# Caprin-1 dimerization domain-containing protein (5573231) in Aedes aegypti [Q0IEH6]

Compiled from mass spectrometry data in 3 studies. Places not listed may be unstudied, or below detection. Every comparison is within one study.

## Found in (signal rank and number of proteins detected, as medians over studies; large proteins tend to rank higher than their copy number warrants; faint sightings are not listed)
- Aag-2 cells (Aedes aegypti with Chikungunya virus)  rank 480 of 1300 (1 study)
- Aag-2 cells  rank 680 of 1400 (1 study)
- midgut  rank 1500 of 2900 (1 study)
- testis (Aedes aegypti with Wolbachia pipientis)  rank 1500 of 2400 (1 study)